# Positive-mode lipid species in the heart of aged female wild-type mice

Lipids were extracted from the heart apex of aged female wild-type mice, 21 to 23 months old, after a short fast, and analysed by reversed-phase LC-MS in positive ion mode. Positive mode mainly captures phosphatidylcholines, sphingomyelins, triacylglycerols, acylcarnitines and cardiolipins. These animals are the controls for mice lacking mitoregulin, a small mitochondrial inner-membrane protein that binds cardiolipin.

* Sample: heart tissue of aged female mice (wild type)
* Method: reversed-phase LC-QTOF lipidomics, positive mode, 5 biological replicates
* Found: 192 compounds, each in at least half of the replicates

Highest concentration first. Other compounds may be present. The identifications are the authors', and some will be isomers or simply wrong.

PC 16:0_22:6; PC 18:0_22:6; PC 18:0_20:4; PC 16:0_20:4; PC 18:2_22:6; PC 16:0_18:1; PC 16:0_18:2; PC 18:0_18:2; PC O-16:1_22:6; TG 16:1_18:1_18:2; PC 18:1_22:6; PC 38:5.
PC 18:0_18:1; PC 16:0_16:0; SM 38:1;O2; SM 40:1;O2; PC O-16:0_22:6; PC 18:1_18:2; LPC 18:0; SM 34:1;O2; LPC 16:0; TG 18:0_18:2_22:6; SM 42:2;O2; TG 18:1_18:2_22:5.
TG 16:0_16:0_18:1; TG 18:1_18:1_22:5; PC 16:0_22:5; PC 18:2_20:4; TG 16:0_16:1_18:2; PC 18:0_22:5; PC 17:0_22:6; DG 18:1_18:2; SM 18:1;O2/18:0; PC 16:0_18:0; PC 18:2_18:2; CAR 16:0.
SM 40:2;O2; PC O-16:1_20:4; CAR 18:1; PC 19:0_22:6; PC O-40:8; TG 16:0_18:0_18:1; SM 42:3;O2; SM 42:1;O2; SM 38:2;O2; TG 18:1_18:1_20:1; PC 16:1_22:6; OxPC O-18:1/20:3+1O.
CL 72:8; PC 18:0_20:3; SM 41:1;O2; PC O-18:1_22:6; SM 18:1;O2/21:0; PC 17:0_20:4; PC 16:0_20:5; CAR 18:2; CL 76:12; PC 16:0_16:1; PC O-16:0_22:5; PC 38:4.
TG 14:0_18:2_18:2; PC 15:0_22:6; PC 16:1_18:2; TG 14:0_16:0_18:2; CL 18:1_18:2_18:2_18:2; PC 18:1_22:5; PC 18:0_22:4; CAR 18:0; PC 18:2_22:5; SM 36:2;O2; LPC 18:2; PC O-16:0/20:4.
TG 17:0_18:1_18:2; TG 18:2_22:6_22:6; CAR 16:1; PC O-18:0/22:6; DG 18:0_22:6; PC O-16:1_18:2; PC 18:0_20:2; SM 18:0;O2/16:0; PC 17:1_22:6; PC 20:0_22:6; TG 16:0_22:6_22:6; CL 76:11.
CAR 14:0; SM 41:2;O2; PC O-34:1; TG 18:1_22:6_22:6; SM 39:2;O2; LPC 22:6; TG 16:0_16:0_16:0; TG 18:1_18:2_19:1; PC 20:3_22:6; PC 17:0_18:2; LPC 18:1; PC 20:4_22:6.
PC 16:1_20:4; PC 14:0_21:1; PC 18:3_22:6; PC O-32:1; PC O-32:0; TG 16:0_17:1_18:2; PC 22:6_22:6; SM 35:1;O2; PC 33:1; CL 80:16; TG 16:0_16:0_18:0; PC 14:0_22:6.
PC O-18:3/22:6; PC 19:0_20:4; PC O-39:7; CAR 14:1; CL 72:6; PC 18:0_20:1; PC 17:0_22:5; PC 20:1_18:3; PC 31:0; CAR 16:2; PC 38:7; SM 33:1;O2.
PC 14:0_16:0; PC 20:2_22:6; PC 20:1_22:6; PC 12:0_21:0; LPC 20:4; TG 17:1_18:2_18:2; PC 19:0_18:2; SM 34:2;O2; PC 18:2_18:3; PC O-36:2; CL 74:9; PC 32:2.
CAR 20:4; PC 22:5_22:6; PC 41:7; TG 15:0_18:2_18:2; PC O-40:9; PC 37:5; PC 37:1; PC O-40:5; LPC 17:0; PC O-34:0; TG 12:0_18:2_18:2; PC 35:3.
PC 33:2; PC O-22:6/22:6; CL 76:10; SM 43:1;O2; PC 19:0_22:5; CL 78:13; LPC 19:0; CL 70:7; CL 74:10; CL 80:15; PC 36:6; PC 16:1_18:3.
CL 78:12; CAR 20:1; PC 22:2_20:3; SM 43:2;O2; PC 40:3; PC 42:10; SM 44:1;O2; SM 32:1;O2; CAR 20:2; TG 22:6_22:6_22:6; PC 15:0_18:4; PC O-38:2.
PC O-42:6; PC O-34:4; PC 20:5_22:6; CL 74:11; PC O-40:7; PC O-44:7; CAR 20:3; CAR 15:0; PC 42:2; CL 72:9; PC O-42:7; PC 40:1.
PC 44:6; CL 78:14; PC O-36:0; PC 40:2; SM 44:2;O2; PC 40:0; PC 24:0_18:1; CL 76:13; CL 82:17; PC 46:6; CL 78:15; PC O-38:0.

Phosphatidylcholines carrying docosahexaenoic acid (22:6), such as PC 16:0_22:6 and PC 18:0_22:6, lead the list, followed by arachidonate (20:4) species, which fits the highly polyunsaturated membranes of rodent heart. Long-chain acylcarnitines (CAR 16:0, 18:1, 18:2) and tetralinoleoyl-type cardiolipin (CL 72:8) reflect the heart's reliance on mitochondrial fatty acid oxidation. Some odd-chain species (17:0, 19:0) may be isobaric assignments.